== apb-1 (AP complex subunit beta), Caenorhabditis elegans [Q9N4F3] ==

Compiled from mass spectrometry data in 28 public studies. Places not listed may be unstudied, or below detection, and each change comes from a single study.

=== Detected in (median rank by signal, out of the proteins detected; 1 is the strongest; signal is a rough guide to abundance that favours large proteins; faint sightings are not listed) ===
* adult worm [rank 340 of 2100 (1 study)]
* dauer larva [rank 450 of 3100 (1 study)]
* larva [rank 490 of 3300 (1 study)]
* young adult [rank 530 of 3000 (4 studies, 260 to 680)]
* whole animal [rank 780 of 4700 (4 studies, 620 to 880)]
* whole organism [rank 910 of 4100 (6 studies, 770 to 1100)]
* intestine [rank 740 of 2100 (1 study)]
* L4 larva [rank 720 of 1700 (1 study)]
* whole body [rank 1200 of 4700 (7 studies, 580 to 1600)]
* embryo [rank 800 of 1900 (1 study)]
* gonad [rank 1400 of 2500 (1 study)]

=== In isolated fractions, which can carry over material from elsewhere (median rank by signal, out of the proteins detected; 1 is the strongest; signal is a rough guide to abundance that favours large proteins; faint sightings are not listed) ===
* whole-animal lysate, insoluble fraction [rank 270 of 2700 (1 study)]
* whole animal, insoluble fraction [rank 570 of 3900 (1 study)]
* whole-animal lysate, soluble fraction [rank 790 of 4000 (1 study)]

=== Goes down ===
* whole adult C. elegans worms | day 5 vs day 1 of adulthood, wild type | 2.1× (n=4)

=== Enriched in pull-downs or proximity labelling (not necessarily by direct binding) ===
* antiserum co-immunoprecipitations from lysate of mixed-stage Caenorhabditis elegans worms | Sip1 pull-down vs pre-immune serum control, at 20 °C | 2.4× (n=3)
* antiserum co-immunoprecipitations from lysate of mixed-stage Caenorhabditis elegans worms | Hsp16.2 pull-down vs pre-immune serum control, at 20 °C | 2.9× (n=3)
* antiserum co-immunoprecipitations from lysate of mixed-stage Caenorhabditis elegans worms | Sip1 pull-down vs pre-immune serum control, at 37 °C | 5.7× (n=3)
* antiserum co-immunoprecipitations from lysate of mixed-stage Caenorhabditis elegans worms | Hsp16.2 pull-down vs pre-immune serum control, at 37 °C | 6.5× (n=3)

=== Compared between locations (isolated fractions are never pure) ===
* Caenorhabditis elegans | gonad vs intestine, single-worm tissue | 5.8× lower (n=6)
* Caenorhabditis elegans | gonad vs intestine, tissue pooled from five worms | 2.9× lower (n=4)